Title: RBM22 – Pre-mRNA-splicing factor RBM22 in Bos taurus [F2Z4G3]

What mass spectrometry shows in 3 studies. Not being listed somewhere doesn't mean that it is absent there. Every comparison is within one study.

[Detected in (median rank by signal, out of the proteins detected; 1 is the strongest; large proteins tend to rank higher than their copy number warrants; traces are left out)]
MDBK cells — #1500 of 3100 (1 study)
MDBK cells (Bos taurus with Caprine alphaherpesvirus 1) — #1500 of 3100 (1 study)
granulosa cells — #2300 of 4100 (1 study)
myoblasts — #2700 of 4800 (1 study)